# Metaproteome of wall material from King Ghezo's tomb in Abomey, Benin (rows 1–224 of 448)

Material was taken from the wall of the royal tomb of King Ghezo in Abomey, the former capital of the kingdom of Dahomey. Proteins from the whole microbial and organic community in the sample were identified by shotgun mass spectrometry without restricting the search to expected organisms. Taxon-specific peptides then traced the organisms that contributed them. The aim was to reconstruct the voodoo consecration and maintenance rituals performed on the wall, which may have involved applying blood and other offerings.

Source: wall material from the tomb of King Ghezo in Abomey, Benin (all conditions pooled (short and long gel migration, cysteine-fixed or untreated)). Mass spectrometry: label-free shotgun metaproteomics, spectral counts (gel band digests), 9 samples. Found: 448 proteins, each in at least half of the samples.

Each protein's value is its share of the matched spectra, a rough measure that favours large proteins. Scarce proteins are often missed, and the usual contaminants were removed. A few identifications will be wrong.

ACTG1 (Actin, cytoplasmic 2) [P63261] from Homo sapiens: 3.5%; groEL (Chaperonin GroEL) [A0A318K0X9] from Nocardia tenerifensis: 2.3%; atpD (ATP synthase subunit beta) [A0A6M1QWK5] from Nocardioides turkmenicus: 2.3%; tuf (Elongation factor Tu) [A0A6M1RAI3] from Nocardioides turkmenicus: 2%; HBB (Hemoglobin subunit beta) [P02112] from Gallus gallus: 1.9%; tuf1 (Elongation factor Tu-1) [P40174] from Streptomyces coelicolor: 1.9%; atpA (ATP synthase subunit alpha) [A0A6M1QXH8] from Nocardioides turkmenicus: 1.6%; groEL2 (Chaperonin GroEL) [B1P1S0] from Sorangium cellulosum: 1.4%; rpsA (Small ribosomal subunit protein bS1) [A0A6M1QUA9] from Nocardioides turkmenicus: 1.3%; M421DRAFT_422534 (ATP synthase subunit beta) [A0A6A5RE44] from Didymella exigua: 1.2%; rpoC (DNA-directed RNA polymerase subunit beta') [A0A6M1QY70] from Nocardioides turkmenicus: 1.1%; G5C66_25485 (Uncharacterized protein) [A0A6M1REN1] from Nocardioides turkmenicus: 1.1%.
rpoA (DNA-directed RNA polymerase subunit alpha) [A0A318K549] from Nocardia tenerifensis: 1.1%; rpoB (DNA-directed RNA polymerase subunit beta) [A0A6M1QSJ1] from Nocardioides turkmenicus: 1%; tuf-1 (Elongation factor Tu) [A0AAN1BEK0] from Rhizobium etli: 0.93%; tuf (Elongation factor Tu) [A0QS98] from Mycolicibacterium smegmatis: 0.93%; Namu_2800 (Glyceraldehyde-3-phosphate dehydrogenase, type I) [C8X9I7] from Nakamurella multipartita: 0.83%; groEL-1 (Chaperonin GroEL) [A0AAN1BCY6] from Rhizobium etli: 0.82%; H4C1 (Histone H4) [P62805] from Homo sapiens: 0.82%; G5C66_02615 (ATP-dependent Clp protease ATP-binding subunit) [A0A6M1QPQ0] from Nocardioides turkmenicus: 0.79%; M421DRAFT_98541 (ATP synthase subunit alpha) [A0A6A5RYX8] from Didymella exigua: 0.79%; M421DRAFT_99972 (Heat shock 70 kDa protein) [A0A6A5RQQ9] from Didymella exigua: 0.74%; pnp (Polyribonucleotide nucleotidyltransferase) [A0A6M1QYE4] from Nocardioides turkmenicus: 0.74%; G5C66_13865 (ABC transporter substrate-binding protein) [A0A6M1R1G7] from Nocardioides turkmenicus: 0.73%.
HBAA (Hemoglobin subunit alpha-A) [P01994] from Gallus gallus: 0.72%; groEL (Chaperonin GroEL) [A0AAC8TDY6] from Archangium gephyra: 0.71%; G5C66_12005 (Xanthine dehydrogenase family protein molybdopterin-binding subunit) [A0A6M1R176] from Nocardioides turkmenicus: 0.71%; glnA (Glutamine synthetase) [A0A6M1QXN9] from Nocardioides turkmenicus: 0.68%; acnA (Aconitate hydratase) [A0A6M1R0B4] from Nocardioides turkmenicus: 0.68%; groL (Chaperonin GroEL) [A0A2W5TYL4] from Archangium gephyra: 0.68%; gap (Glyceraldehyde-3-phosphate dehydrogenase) [A0A6M1QU07] from Nocardioides turkmenicus: 0.64%; G5C66_04690 (Electron transfer flavoprotein subunit alpha/FixB family protein) [A0A6M1QVY7] from Nocardioides turkmenicus: 0.64%; atpD (ATP synthase subunit beta) [A0A318K4C0] from Nocardia tenerifensis: 0.62%; groEL1 (Chaperonin GroEL 1) [A1SMW1] from Nocardioides sp.: 0.61%; dnaK (Chaperone protein DnaK) [A0A6M1R0C3] from Nocardioides turkmenicus: 0.59%; ATP5F1B (ATP synthase F(1) complex subunit beta, mitochondrial) [P06576] from Homo sapiens: 0.58%.
eno (Enolase) [C8XKR0] from Nakamurella multipartita: 0.58%; DFR70_10758 (Glutamine synthetase) [A0A318K2Z7] from Nocardia tenerifensis: 0.57%; HBAD (Hemoglobin subunit alpha-D) [P02001] from Gallus gallus: 0.57%; groL (Chaperonin GroEL) [A0A6M1QU98] from Nocardioides turkmenicus: 0.55%; fusA (Elongation factor G) [A0A318KBF5] from Nocardia tenerifensis: 0.54%; groEL2 (Chaperonin GroEL 2) [Q9KXU5] from Streptomyces coelicolor: 0.52%; G5C66_18700 (Dihydrolipoyllysine-residue succinyltransferase component of 2-oxoglutarate dehydrogenase complex) [A0A6M1REP0] from Nocardioides turkmenicus: 0.51%; tuf (Elongation factor Tu) [A0A7C9PN36] from Galbitalea soli: 0.51%; DFR70_106349 (CRP-like cAMP-activated global transcriptional regulator) [A0A318K0G4] from Nocardia tenerifensis: 0.51%; groEL1 (Chaperonin GroEL 1) [P40171] from Streptomyces coelicolor: 0.5%; tuf (Elongation factor Tu) [A0A5S5D2S3] from Blastococcus xanthinilyticus: 0.5%; tuf (Elongation factor Tu) [A0A318KAX3] from Nocardia tenerifensis: 0.49%.
M421DRAFT_423634 (Elongation factor 1-alpha) [A0A6A5RIV8] from Didymella exigua: 0.47%; rpsJ (Small ribosomal subunit protein uS10) [A1SNL9] from Nocardioides sp.: 0.47%; rpoA (DNA-directed RNA polymerase subunit alpha) [A0A6M1RAN1] from Nocardioides turkmenicus: 0.46%; G5C66_15665 (acetyl-CoA C-acyltransferase) [A0A6M1R366] from Nocardioides turkmenicus: 0.44%; TUBA1A (Tubulin alpha-1A chain) [Q71U36] from Homo sapiens: 0.43%; rpsB (Small ribosomal subunit protein uS2) [A0A6M1QXV3] from Nocardioides turkmenicus: 0.42%; rpsA (Small ribosomal subunit protein bS1) [Q9S2K5] from Streptomyces coelicolor: 0.42%; GGE46_005356 (Glycerol transport system substrate-binding protein) [A0A7W6Y9K4] from Rhizobium etli: 0.41%; M421DRAFT_424332 (Elongation factor 2) [A0A6A5R9L8] from Didymella exigua: 0.4%; DFR70_104153 (Isocitrate lyase) [A0A318K5W2] from Nocardia tenerifensis: 0.4%; ACTA1 (Actin, alpha skeletal muscle) [P68133] from Homo sapiens: 0.4%; ALB (Albumin) [P02768] from Homo sapiens: 0.4%.
G5C66_15195 (succinate dehydrogenase) [A0A6M1R2Y3] from Nocardioides turkmenicus: 0.4%; sodN (Superoxide dismutase, Ni) [A0A6M1QW55] from Nocardioides turkmenicus: 0.39%; G5C66_11440 (Extracellular solute-binding protein) [A0A6M1R045] from Nocardioides turkmenicus: 0.38%; gap (Glyceraldehyde-3-phosphate dehydrogenase) [Q9Z518] from Streptomyces coelicolor: 0.38%; glpK (Glycerol kinase) [C5C1C4] from Beutenbergia cavernae: 0.38%; dnaK (Chaperone protein DnaK) [A0QQC8] from Mycolicibacterium smegmatis: 0.38%; groEL2 (Chaperonin GroEL 2) [A1SNU4] from Nocardioides sp.: 0.37%; UBA52 (Ubiquitin-ribosomal protein eL40 fusion protein) [P62987] from Homo sapiens: 0.37%; groL (Chaperonin GroEL) [A0A371RHY1] from Parvularcula marina: 0.36%; ahcY (Adenosylhomocysteinase) [A4ZHR8] from Mycolicibacterium smegmatis: 0.35%; DFR70_11225 (Aconitate hydratase A) [A0A318JYE7] from Nocardia tenerifensis: 0.34%; fusA (Elongation factor G) [A0A6M1RED7] from Nocardioides turkmenicus: 0.34%.
GGE46_000913 (Glutamine synthetase) [A0A7W6ZDQ7] from Rhizobium etli: 0.33%; rpoC (DNA-directed RNA polymerase subunit beta') [A0QS66] from Mycolicibacterium smegmatis: 0.33%; atpA (ATP synthase subunit alpha) [Q9K4D5] from Streptomyces coelicolor: 0.33%; G5C66_12000 (Xanthine dehydrogenase family protein subunit M) [A0A6M1R428] from Nocardioides turkmenicus: 0.33%; G5C66_16930 (SDR family oxidoreductase) [A0A6M1R9Y6] from Nocardioides turkmenicus: 0.32%; gap (Glyceraldehyde-3-phosphate dehydrogenase) [A0A2I7W6H4] from Mycobacterium tuberculosis: 0.32%; G5C66_05765 (3-hydroxyacyl-CoA dehydrogenase) [A0A6M1QWX1] from Nocardioides turkmenicus: 0.31%; rpsE (Small ribosomal subunit protein uS5) [A0A6M1REG2] from Nocardioides turkmenicus: 0.31%; DFR70_116154 (Glyceraldehyde-3-phosphate dehydrogenase) [A0A318JSF1] from Nocardia tenerifensis: 0.31%; groL (Chaperonin GroEL) [A0A7C9TTA9] from Galbitalea soli: 0.31%; M421DRAFT_66331 (Malate dehydrogenase) [A0A6A5RH92] from Didymella exigua: 0.31%; eno (Enolase) [A0R3B8] from Mycolicibacterium smegmatis: 0.3%.
groEL-2 (Chaperonin GroEL) [A0AAN1EJ18] from Rhizobium etli: 0.29%; rpsH (Small ribosomal subunit protein uS8) [A1SNK4] from Nocardioides sp.: 0.29%; M421DRAFT_6842 (Glyceraldehyde-3-phosphate dehydrogenase) [A0A6A5RM12] from Didymella exigua: 0.29%; atpD (ATP synthase subunit beta) [A0R200] from Mycolicibacterium smegmatis: 0.29%; atpF (ATP synthase subunit b) [A0A6M1QW23] from Nocardioides turkmenicus: 0.28%; M421DRAFT_102244 (Actin/actin-like protein) [A0A6A5RH69] from Didymella exigua: 0.28%; G5C66_01550 (Amino acid ABC transporter substrate-binding protein) [A0A6M1QUF8] from Nocardioides turkmenicus: 0.28%; ATP2 (ATP synthase subunit beta, mitochondrial) [P00830] from Saccharomyces cerevisiae: 0.27%; G5C66_20605 (CRP-like cAMP-activated global transcriptional regulator) [A0A6M1RFR7] from Nocardioides turkmenicus: 0.27%; tal (Transaldolase) [A0A6M1QZQ2] from Nocardioides turkmenicus: 0.27%; Namu_4721 (Short-chain dehydrogenase/reductase SDR) [C8X7Z4] from Nakamurella multipartita: 0.26%; rpsG (Small ribosomal subunit protein uS7) [A0QS97] from Mycolicibacterium smegmatis: 0.26%.
atpD (ATP synthase subunit beta) [A0A5S5CSU7] from Blastococcus xanthinilyticus: 0.26%; sihF (Integration host factor) [Q9KXR9] from Streptomyces coelicolor: 0.25%; Namu_5300 (Major intrinsic protein) [C8XD76] from Nakamurella multipartita: 0.25%; mdh (Malate dehydrogenase) [A1SMP3] from Nocardioides sp.: 0.25%; Namu_0777 (Iron-containing alcohol dehydrogenase) [C8X9C3] from Nakamurella multipartita: 0.25%; atpA (ATP synthase subunit alpha) [A0R202] from Mycolicibacterium smegmatis: 0.25%; mIHF (Integration host factor) [A0QWS8] from Mycolicibacterium smegmatis: 0.24%; Namu_1779 (Aldehyde dehydrogenase (NAD(+))) [C8XGI6] from Nakamurella multipartita: 0.24%; eno1 (Enolase 1) [Q9F2Q3] from Streptomyces coelicolor: 0.23%; LYZ (Lysozyme C) [P00698] from Gallus gallus: 0.23%; glyA (Serine hydroxymethyltransferase) [A0A6M1R053] from Nocardioides turkmenicus: 0.23%; glpK (Glycerol kinase) [A0A7C9TTC2] from Galbitalea soli: 0.22%.
eno (Enolase) [A0A6M1QZ27] from Nocardioides turkmenicus: 0.22%; rpsC (Small ribosomal subunit protein uS3) [A0A318K4W9] from Nocardia tenerifensis: 0.22%; M421DRAFT_102925 (Uncharacterized protein) [A0A6A5REC1] from Didymella exigua: 0.22%; M421DRAFT_205042 (Citrate synthase) [A0A6A5RGQ5] from Didymella exigua: 0.21%; tuf (Elongation factor Tu) [A0A150QCK8] from Sorangium cellulosum: 0.2%; QE364_000236 (Elongation factor Tu) [A0ACC6ICT3] from Nocardioides zeae: 0.2%; M421DRAFT_3996 (Protein BMH2) [A0A6A5RM74] from Didymella exigua: 0.2%; atpD (ATP synthase subunit beta) [C8XID5] from Nakamurella multipartita: 0.2%; G5C66_15730 (OsmC family peroxiredoxin) [A0A6M1R378] from Nocardioides turkmenicus: 0.2%; rho (Transcription termination factor Rho) [A0A7W6ZFG1] from Rhizobium etli: 0.2%; HSPA8 (Heat shock cognate 71 kDa protein) [P11142] from Homo sapiens: 0.19%; M421DRAFT_417656 (Transaldolase) [A0A6A5RVM6] from Didymella exigua: 0.19%.
metK (S-adenosylmethionine synthase) [A0A6M1R8D1] from Nocardioides turkmenicus: 0.19%; S100A8 (Protein S100-A8) [P05109] from Homo sapiens: 0.19%; sucD (Succinate--CoA ligase) [A0A318KB79] from Nocardia tenerifensis: 0.19%; A0A8V0XHB9 (Ig-like domain-containing protein) from Gallus gallus: 0.19%; rpoC (DNA-directed RNA polymerase subunit beta') [A0A150TTE9] from Sorangium cellulosum: 0.19%; ccrA (Crotonyl-CoA carboxylase/reductase) [A0A6M1QWH7] from Nocardioides turkmenicus: 0.19%; SOCEGT47_001890 (Peroxidase) [A0A4P2PT09] from Sorangium cellulosum: 0.19%; ahcY (Adenosylhomocysteinase) [A0A6M1R034] from Nocardioides turkmenicus: 0.18%; Bcav_0785 (ABC transporter related) [C5BYT8] from Beutenbergia cavernae: 0.18%; groES (Co-chaperonin GroES) [A0A6M1R5T2] from Nocardioides turkmenicus: 0.18%; M421DRAFT_290931 (ATP-dependent RNA helicase eIF4A) [A0A6A5RYG1] from Didymella exigua: 0.18%; pnp (Polyribonucleotide nucleotidyltransferase) [A0QVQ5] from Mycolicibacterium smegmatis: 0.18%.
atpA (ATP synthase subunit alpha) [C8XID3] from Nakamurella multipartita: 0.18%; MSMEI_3638 (PQQ-dependent dehydrogenase, methanol/ethanol family) [I7GAC1] from Mycolicibacterium smegmatis: 0.18%; M421DRAFT_63726 (alcohol dehydrogenase) [A0A6A5RL01] from Didymella exigua: 0.18%; SSC1 (Import motor subunit, mitochondrial) [P0CS90] from Saccharomyces cerevisiae: 0.18%; sufB (Fe-S cluster assembly protein SufB) [A0A6M1QTY8] from Nocardioides turkmenicus: 0.18%; Namu_2170 (Carbamoyl-phosphate synthase L chain ATP-binding) [C8XJ83] from Nakamurella multipartita: 0.18%; sugC (Trehalose import ATP-binding protein SugC) [I7FJ82] from Mycolicibacterium smegmatis: 0.17%; mdh (Malate dehydrogenase) [A0A7W6V839] from Rhizobium etli: 0.17%; ATI61_1011 (Elongation factor Tu) [A0ABX9KA12] from Archangium gephyra: 0.17%; G5C66_02220 (Acyl-CoA dehydrogenase) [A0A6M1QUR2] from Nocardioides turkmenicus: 0.17%; ilvD (Dihydroxy-acid dehydratase) [A0A6P0HNG1] from Nocardioides zeae: 0.17%; prcA (Proteasome subunit alpha) [A0A6M1R181] from Nocardioides turkmenicus: 0.17%.
glpK (Glycerol kinase) [A0AAQ2U6S7] from Mycobacterium tuberculosis: 0.16%; QE364_001196 (Pyruvate dehydrogenase E2 component (Dihydrolipoamide acetyltransferase)) [A0ACC6IFE9] from Nocardioides zeae: 0.16%; FRUB_10440 (Glutamine synthetase type III, GlnN) [A0A225DBD6] from Fimbriiglobus ruber: 0.16%; rplE (Large ribosomal subunit protein uL5) [A0A6M1R4W2] from Nocardioides turkmenicus: 0.16%; atpA (ATP synthase subunit alpha) [A0A318K7R2] from Nocardia tenerifensis: 0.16%; ssb_1 (Single-stranded DNA-binding protein) [A0A2I7W2D1] from Mycobacterium tuberculosis: 0.16%; sucC (Succinate--CoA ligase [ADP-forming] subunit beta) [A0R3M4] from Mycolicibacterium smegmatis: 0.16%; M421DRAFT_99661 (6-phosphogluconate dehydrogenase, decarboxylating) [A0A6A5RVJ8] from Didymella exigua: 0.15%; Namu_1915 (Glutamine synthetase) [C8XH98] from Nakamurella multipartita: 0.15%; GGE46_002106 (Acetoacetyl-CoA reductase) [A0A7W6Y6J2] from Rhizobium etli: 0.15%; atpA (ATP synthase subunit alpha) [A0A7W6ZGL5] from Rhizobium etli: 0.15%; ATP1 (ATP synthase subunit alpha, mitochondrial) [P07251] from Saccharomyces cerevisiae: 0.15%.
Namu_3014 (Stress protein) [C8XAU8] from Nakamurella multipartita: 0.15%; arc (AAA ATPase forming ring-shaped complexes) [A0A6M1R857] from Nocardioides turkmenicus: 0.15%; clpB (Chaperone protein ClpB) [I7G296] from Mycolicibacterium smegmatis: 0.15%; rpoA (DNA-directed RNA polymerase subunit alpha) [A0A225DQW0] from Fimbriiglobus ruber: 0.15%; bfr (Bacterioferritin) [I7G9Y1] from Mycolicibacterium smegmatis: 0.14%; atpA (ATP synthase subunit alpha) [C5C1U6] from Beutenbergia cavernae: 0.14%; ilvC (Ketol-acid reductoisomerase (NADP(+))) [A0A6M1QXF7] from Nocardioides turkmenicus: 0.14%; GAPDH (Glyceraldehyde-3-phosphate dehydrogenase) [P04406] from Homo sapiens: 0.13%; sal (Secreted serine protease) [Q7AKQ0] from Streptomyces coelicolor: 0.13%; rpsA (Small ribosomal subunit protein bS1) [A0A7C9TNL8] from Galbitalea soli: 0.13%; DFR70_103208 (Isocitrate dehydrogenase) [A0A318K4V8] from Nocardia tenerifensis: 0.13%; ACT7 (Actin-7) [P53492] from Arabidopsis thaliana: 0.13%.
infA (Translation initiation factor IF-1) [A1SNJ3] from Nocardioides sp.: 0.13%; aceE (Pyruvate dehydrogenase E1 component) [A0A6M1R6H4] from Nocardioides turkmenicus: 0.13%; G5C66_04695 (Electron transfer flavoprotein subunit beta) [A0A6M1QQI8] from Nocardioides turkmenicus: 0.13%; acs (Acetate--CoA ligase) [A0A7C9PNQ0] from Galbitalea soli: 0.13%; groEL2 (Chaperonin GroEL 2) [A0QQU5] from Mycolicibacterium smegmatis: 0.12%; gap (Glyceraldehyde-3-phosphate dehydrogenase) [A0AAN1BHW8] from Rhizobium etli: 0.12%; MSMEI_2652 (Hydrogen:quinone oxidoreductase) [I7FC61] from Mycolicibacterium smegmatis: 0.12%; rpsJ (Small ribosomal subunit protein uS10) [A0QSD0] from Mycolicibacterium smegmatis: 0.12%; rpsD (Small ribosomal subunit protein uS4) [A0A6M1REH9] from Nocardioides turkmenicus: 0.12%; atpA (ATP synthase subunit alpha) [A0A7C9TP73] from Galbitalea soli: 0.12%; dnaK (Chaperone protein DnaK) [Q05558] from Streptomyces coelicolor: 0.12%; zwf (Glucose-6-phosphate 1-dehydrogenase) [A0A318JNK2] from Nocardia tenerifensis: 0.12%.
atpE (ATP synthase subunit c) [A0A4P2QAE4] from Sorangium cellulosum: 0.12%; tuf (Elongation factor Tu) [A0A225D8H2] from Fimbriiglobus ruber: 0.12%; G5C66_04765 (Probable acetyl-CoA acetyltransferase) [A0A6M1R2Y5] from Nocardioides turkmenicus: 0.12%; eno (Enolase) [A0A318K5K4] from Nocardia tenerifensis: 0.12%; PRDX4 (Peroxiredoxin-4) [Q13162] from Homo sapiens: 0.12%; EEF2 (Elongation factor 2) [P13639] from Homo sapiens: 0.12%; G5C66_16545 (Glucose 1-dehydrogenase) [A0A6M1R3T1] from Nocardioides turkmenicus: 0.11%; glcB (Malate synthase G) [A0A318JRK4] from Nocardia tenerifensis: 0.11%; SOD2 (Superoxide dismutase [Mn], mitochondrial) [P04179] from Homo sapiens: 0.11%; SCO4277 (Tellurium resistance protein) [Q9KXW4] from Streptomyces coelicolor: 0.11%; glnB-1 (Nitrogen regulatory protein P-II) [A0A7W6ZDQ4] from Rhizobium etli: 0.11%; G5C66_23445 (Broad-specificity linear acyl-CoA dehydrogenase FadE5) [A0A6M1RDP8] from Nocardioides turkmenicus: 0.11%.
G5C66_15120 (Isocitrate dehydrogenase) [A0A6M1RCI3] from Nocardioides turkmenicus: 0.11%; rplN (Large ribosomal subunit protein uL14) [A1SNK8] from Nocardioides sp.: 0.11%; rpsG (Small ribosomal subunit protein uS7) [A0A6M1R3M2] from Nocardioides turkmenicus: 0.11%; Namu_1899 (Tail sheath protein) [C8XH82] from Nakamurella multipartita: 0.11%; TUBB4B (Tubulin beta-4B chain) [P68371] from Homo sapiens: 0.11%; rpoB (DNA-directed RNA polymerase subunit beta) [P60281] from Mycolicibacterium smegmatis: 0.11%; rplL (Large ribosomal subunit protein bL12) [P41102] from Streptomyces coelicolor: 0.11%; guaB (Inosine-5'-monophosphate dehydrogenase) [A0A6M1QYR9] from Nocardioides turkmenicus: 0.11%; groES-1 (Co-chaperonin GroES) [A0A7W6V764] from Rhizobium etli: 0.11%; acn (Aconitate hydratase A) [A0A654T8Z5] from Mycobacterium tuberculosis: 0.11%; Namu_3988 (Extracellular solute-binding protein family 3) [C8XHH7] from Nakamurella multipartita: 0.11%; G3T38_04705 (Cold-shock protein) [A0A6P0HG24] from Nocardioides zeae: 0.11%.
DFR70_105424 (Electron transfer flavoprotein alpha subunit apoprotein) [A0A318K0J6] from Nocardia tenerifensis: 0.11%; DFR70_104691 (Succinate dehydrogenase subunit A) [A0A318K852] from Nocardia tenerifensis: 0.1%; rplK (Large ribosomal subunit protein uL11) [A1SEI6] from Nocardioides sp.: 0.1%; smc_5 (35kd antigen) [A0A045GUK1] from Mycobacterium tuberculosis: 0.1%; G5C66_10215 (Magnesium chelatase) [A0A6M1R688] from Nocardioides turkmenicus: 0.1%; G5C66_22595 (ABC transporter substrate-binding protein) [A0A6M1QZT5] from Nocardioides turkmenicus: 0.1%; DFR70_104203 (Dihydrolipoyl dehydrogenase) [A0A318K608] from Nocardia tenerifensis: 0.1%; atpD (ATP synthase subunit beta) [A0A371RJG3] from Parvularcula marina: 0.1%; DFR70_102671 (DNA-binding response regulator MtrA) [A0A318K7A6] from Nocardia tenerifensis: 0.1%; G5C66_16445 (Acetyl-CoA C-acyltransferase) [A0A6M1R3N9] from Nocardioides turkmenicus: 0.1%; arcB (Ornithine carbamoyltransferase, catabolic) [O31018] from Rhizobium etli: 0.1%; DFR70_12574 (3-oxoacyl-[acyl-carrier-protein] reductase MabA) [A0A318JLF3] from Nocardia tenerifensis: 0.099%.
GAPDH (Glyceraldehyde-3-phosphate dehydrogenase) [P00356] from Gallus gallus: 0.099%; G5C66_18400 (Citrate synthase) [A0A6M1R504] from Nocardioides turkmenicus: 0.098%; MSMEI_6029 (CRP-like cAMP-activated global transcriptional regulator) [I7GFH6] from Mycolicibacterium smegmatis: 0.098%; G5C66_10120 (Uncharacterized protein) [A0A6M1QZF1] from Nocardioides turkmenicus: 0.097%; M421DRAFT_5260 (Nucleoside diphosphate kinase) [A0A6A5RRS2] from Didymella exigua: 0.097%; rpsB (Small ribosomal subunit protein uS2) [A0A318K3M5] from Nocardia tenerifensis: 0.097%; G5C66_09120 (SDR family oxidoreductase) [A0A6M1QYA5] from Nocardioides turkmenicus: 0.097%; G5C66_15470 (Acyl-CoA dehydrogenase) [A0A6M1R287] from Nocardioides turkmenicus: 0.095%.

Most of the top entries are conserved bacterial housekeeping proteins such as GroEL chaperonins, elongation factor Tu, ATP synthase subunits and RNA polymerase subunits, many from actinobacteria such as Nocardioides, Mycolicibacterium and Nakamurella. Hemoglobin beta, alpha-A and alpha-D chains are also ranked high, which is consistent with blood in the wall. Highly conserved proteins are hard to assign to a single species, so the named source organisms for individual entries are uncertain, and human proteins such as actin and histone H4 may partly come from people who handled the wall or the samples. Values are each protein's share of all spectra, not absolute amounts, and the nine replicates are technical repeats of material from a single wall sample.